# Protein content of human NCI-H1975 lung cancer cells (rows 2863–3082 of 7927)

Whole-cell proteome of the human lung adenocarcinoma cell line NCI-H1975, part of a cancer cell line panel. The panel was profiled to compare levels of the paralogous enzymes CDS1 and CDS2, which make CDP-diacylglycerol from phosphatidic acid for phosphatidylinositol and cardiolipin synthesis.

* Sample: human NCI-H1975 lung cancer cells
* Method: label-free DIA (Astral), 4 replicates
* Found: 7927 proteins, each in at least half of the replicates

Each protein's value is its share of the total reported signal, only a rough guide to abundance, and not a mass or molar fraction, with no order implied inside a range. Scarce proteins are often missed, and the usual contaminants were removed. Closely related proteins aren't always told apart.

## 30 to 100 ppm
Aladin (AAAS); Acetoacetyl-CoA synthetase (AACS); Actin-binding LIM protein 1 (ABLIM1); Protein ELYS (AHCTF1); Axin interactor, dorsalization-associated protein (AIDA); Adenylate kinase isoenzyme 6 (AK6); A-kinase anchor protein 8-like (AKAP8L); RAC-alpha serine/threonine-protein kinase (AKT1); Anillin (ANLN); Methylthioribulose-1-phosphate dehydratase (APIP); ADP-ribosylation factor GTPase-activating protein 3 (ARFGAP3); Arfaptin-1 (ARFIP1); Arginase-2, mitochondrial (ARG2); Rho GTPase-activating protein 17 (ARHGAP17); E3 ubiquitin-protein ligase ARIH1 (ARIH1); Ataxin-2 (ATXN2); BAR/IMD domain-containing adapter protein 2 (BAIAP2); B-cell receptor-associated protein 29 (BCAP29); Pre-mRNA-splicing factor SPF27 (BCAS2); Mitochondrial chaperone BCS1 (BCS1L); BCL2/adenovirus E1B 19 kDa protein-interacting protein 3 (BNIP3); Serine hydrolase BPHL (BPHL); 18S rRNA (guanine-N(7))-methyltransferase (BUD23); UPF0488 protein C8orf33 (C8orf33); Calpain-7 (CAPN7); CD320 antigen (CD320); CD70 antigen (CD70); Major centromere autoantigen B (CENPB); Chromosome alignment-maintaining phosphoprotein 1 (CHAMP1); Mitochondrial intermembrane space import and assembly protein 40 (CHCHD4).
CLIP-associating protein 2 (CLASP2); Cap-specific mRNA (nucleoside-2'-O-)-methyltransferase 1 (CMTR1); COP9 signalosome complex subunit 7b (COPS7B); Cleavage and polyadenylation specificity factor subunit 1 (CPSF1); Casein kinase I isoform delta (CSNK1D/CSNK1E); Catenin alpha-2 (CTNNA2); Catenin beta-1 (CTNNB1); Lanosterol 14-alpha demethylase (CYP51A1); Probable ATP-dependent RNA helicase DDX20 (DDX20); Probable ATP-dependent RNA helicase DHX37 (DHX37); DnaJ homolog subfamily B member 6 (DNAJB6); Deoxynucleotidyltransferase terminal-interacting protein 2 (DNTTIP2); Protein DPCD (DPCD); Etoposide-induced protein 2.4 homolog (EI24); Elongator complex protein 3 (ELP3); ER membrane protein complex subunit 10 (EMC10); Endoglin (ENG); Gamma-enolase (ENO2); 3'-5' exoribonuclease 1 (ERI1); Exonuclease 3'-5' domain-containing protein 2 (EXD2); Exocyst complex component 5 (EXOC5); Exocyst complex component 6B (EXOC6B); Exocyst complex component 8 (EXOC8); Protein NOXP20 (FAM114A1); Ketosamine-3-kinase (FN3KRP); Ferritin light chain (FTL); GA-binding protein alpha chain (GABPA); Polypeptide N-acetylgalactosaminyltransferase 11 (GALNT11); Golgi to ER traffic protein 4 homolog (GET4); Gamma-glutamyl hydrolase (GGH).
DNA replication complex GINS protein SLD5 (GINS4); PDZ domain-containing protein GIPC2 (GIPC2); Guanine nucleotide-binding protein G(i) subunit alpha-1 (GNAI1); Nucleolar GTP-binding protein 2 (GNL2); Golgin subfamily A member 3 (GOLGA3); Golgin subfamily A member 5 (GOLGA5); Glutathione S-transferase theta-2 (GSTT2/GSTT2B); Maleylacetoacetate isomerase (GSTZ1); Transcription initiation factor IIE subunit beta (GTF2E2); Glycogen [starch] synthase, muscle (GYS1); Hydroxyacylglutathione hydrolase, mitochondrial (HAGH); Protein deacetylase HDAC6 (HDAC6); Haloacid dehalogenase-like hydrolase domain-containing 5 (HDHD5); HEAT repeat-containing protein 3 (HEATR3); Protein Hikeshi (HIKESHI); Huntingtin-interacting protein 1-related protein (HIP1R); Non-histone chromosomal protein HMG-17 (HMGN2); Heme oxygenase 1 (HMOX1); GTPase HRas (HRAS); Inactive hydroxysteroid dehydrogenase-like protein 1 (HSDL1); Heat shock protein beta-8 (HSPB8); Isocitrate dehydrogenase [NAD] subunit beta, mitochondrial (IDH3B); Interferon-induced protein with tetratricopeptide repeats 5 (IFIT5); NF-kappa-B essential modulator (IKBKG); Inositol polyphosphate 5-phosphatase K (INPP5K); Isochorismatase domain-containing protein 1 (ISOC1); Integrin alpha-6 (ITGA6); Kinesin-like protein KIF20A (KIF20A); Serine beta-lactamase-like protein LACTB, mitochondrial (LACTB); Ragulator complex protein LAMTOR3 (LAMTOR3).
LEM domain-containing protein 2 (LEMD2); Phospholysine phosphohistidine inorganic pyrophosphate phosphatase (LHPP); DNA ligase 3 (LIG3); VIP36-like protein (LMAN2L); Leucyl-cystinyl aminopeptidase (LNPEP); Lysophospholipid acyltransferase 5 (LPCAT3); Leucine-rich repeat-containing protein 58 (LRRC58); Mitotic spindle assembly checkpoint protein MAD1 (MAD1L1); Endoplasmic reticulum mannosyl-oligosaccharide 1,2-alpha-mannosidase (MAN1B1); MAP kinase-activated protein kinase 3 (MAPKAPK3); Microtubule-associated protein RP/EB family member 3 (MAPRE3); Cell surface glycoprotein MUC18 (MCAM); Mediator of DNA damage checkpoint protein 1 (MDC1); Enoyl-[acyl-carrier-protein] reductase, mitochondrial (MECR); Melanotransferrin (MELTF); RNA N(6)-adenosine-methyltransferase METTL16 (METTL16); Large ribosomal subunit protein bL33m (MRPL33); Large ribosomal subunit protein mL53 (MRPL53); Large ribosomal subunit protein mL55 (MRPL55); Ribosome-recycling factor, mitochondrial (MRRF); Methionine synthase reductase (MTRR); N-alpha-acetyltransferase 30 (NAA30); Condensin-2 complex subunit D3 (NCAPD3); Condensin-2 complex subunit G2 (NCAPG2); Nuclear receptor corepressor 1 (NCOR1); Protein arginine methyltransferase NDUFAF7, mitochondrial (NDUFAF7); Serine/threonine-protein kinase Nek9 (NEK9); NF-kappa-B inhibitor alpha (NFKBIA); NFU1 iron-sulfur cluster scaffold homolog, mitochondrial (NFU1); N-myc-interactor (NMI).
Glycylpeptide N-tetradecanoyltransferase 2 (NMT2); Polynucleotide 5'-hydroxyl-kinase NOL9 (NOL9); Nucleoplasmin-3 (NPM3); Cytosolic 5'-nucleotidase 3A (NT5C3A); Nucleoporin Nup43 (NUP43); Nucleoporin p54 (NUP54); Polyadenylate-binding protein-interacting protein 2 (PAIP2); Poly(A)-specific ribonuclease PARN (PARN); Pterin-4-alpha-carbinolamine dehydratase (PCBD1); PCI domain-containing protein 2 (PCID2); PCNA-associated factor (PCLAF); Pyruvate dehydrogenase phosphatase regulatory subunit, mitochondrial (PDPR); Protein PET100 homolog, mitochondrial (PET100); Prefoldin subunit 5 (PFDN5); Phosphorylase b kinase gamma catalytic chain, liver/testis isoform (PHKG2); Phosphatidylinositol 4-kinase type 2-alpha (PI4K2A); PITH domain-containing protein 1 (PITHD1); Serine/threonine-protein kinase PLK1 (PLK1); DNA polymerase delta subunit 2 (POLD2); DNA polymerase epsilon subunit 4 (POLE4); DNA-directed RNA polymerase III subunit RPC3 (POLR3C); Peptidyl-prolyl cis-trans isomerase G (PPIG); Protoporphyrinogen oxidase (PPOX); E3 ubiquitin-protein ligase PPP1R11 (PPP1R11); Serine/threonine-protein phosphatase 4 regulatory subunit 1 (PPP4R1); 5'-AMP-activated protein kinase catalytic subunit alpha-1 (PRKAA1); cAMP-dependent protein kinase catalytic subunit alpha (PRKACA); cAMP-dependent protein kinase catalytic subunit gamma (PRKACG); Pre-mRNA-splicing factor 38A (PRPF38A); Tyrosine-protein phosphatase non-receptor type 12 (PTPN12).
Pituitary tumor-transforming gene 1 protein-interacting protein (PTTG1IP); Rab-like protein 6 (RABL6); RNA-binding protein 27 (RBM27); RNA-binding protein 5 (RBM5); RNA-binding motif protein, X-linked 2 (RBMX2); REST corepressor 3 (RCOR3); Receptor expression-enhancing protein 6 (REEP6); RAB11-binding protein RELCH (RELCH); RNA exonuclease 4 (REXO4); Man(5)GlcNAc(2)-PP-dolichol translocation protein RFT1 (RFT1); Ribosomal oxygenase 1 (RIOX1); RING finger protein 214 (RNF214); Ribosomal protein eL22-like (RPL22L1); Ribonuclease P protein subunit p14 (RPP14); Ribosomal RNA-processing protein 7 homolog A (RRP7A); Ras suppressor protein 1 (RSU1); SR-related and CTD-associated factor 4 (SCAF4); Secretory carrier-associated membrane protein 4 (SCAMP4); Protein scribble homolog (SCRIB); Sentrin-specific protease 3 (SENP3); Splicing factor 3B subunit 5 (SF3B5); Signal-induced proliferation-associated 1-like protein 1 (SIPA1L1); Superkiller complex protein 3 (SKIC3); High affinity cationic amino acid transporter 1 (SLC7A1); SWI/SNF complex subunit SMARCC2 (SMARCC2); Structural maintenance of chromosomes protein 6 (SMC6); Sorting nexin-27 (SNX27); Ankyrin repeat domain-containing protein SOWAHC (SOWAHC); Kinetochore protein Spc25 (SPC25); Cytospin-A (SPECC1L).
28S rRNA (uridine-N(3))-methyltransferase (SPOUT1); Protein SPT2 homolog (SPTY2D1); Sulfiredoxin-1 (SRXN1); Syntaxin-4 (STX4); Syntaxin-binding protein 3 (STXBP3); Sulfotransferase 1A2 (SULT1A2/SULT1A1/SULT1A3/…); Antigen peptide transporter 1 (TAP1); TBC1 domain family member 13 (TBC1D13); Telomere length regulation protein TEL2 homolog (TELO2); THO complex subunit 1 (THOC1); THO complex subunit 7 (THOC7); Mitochondrial import inner membrane translocase subunit Tim21 (TIMM21); Transmembrane emp24 domain-containing protein 5 (TMED5); Cell cycle control protein 50A (TMEM30A); Target of Myb1 membrane trafficking protein (TOM1); Torsin-1A (TOR1A); Quinone oxidoreductase PIG3 (TP53I3); Trafficking protein particle complex subunit 5 (TRAPPC5); Tripartite motif-containing protein 26 (TRIM26); Activating signal cointegrator 1 (TRIP4); Pre-rRNA-processing protein TSR2 homolog (TSR2); Tetratricopeptide repeat protein 27 (TTC27); TELO2-interacting protein 1 homolog (TTI1); Ubiquitin-conjugating enzyme E2 G2 (UBE2G2); Ubiquitin-protein ligase E3A (UBE3A); Putative E3 ubiquitin-protein ligase UBR7 (UBR7); Unconventional prefoldin RPB5 interactor 1 (URI1); Ubiquitin carboxyl-terminal hydrolase 22 (USP22); Vacuolar ATPase assembly protein VMA12 (VMA12); Vacuolar protein sorting-associated protein 51 homolog (VPS51).
WASH complex subunit 2C (WASHC2C/WASHC2A); WD repeat and HMG-box DNA-binding protein 1 (WDHD1); WD repeat-containing protein 13 (WDR13); tRNA (34-2'-O)-methyltransferase regulator WDR6 (WDR6); Protein Wiz (WIZ); YTH domain-containing family protein 1 (YTHDF1); YTH domain-containing family protein 3 (YTHDF3); Zinc finger CCCH domain-containing protein 7A (ZC3H7A); Zinc finger CCCH-type antiviral protein 1-like (ZC3HAV1L); Zinc finger protein 787 (ZNF787).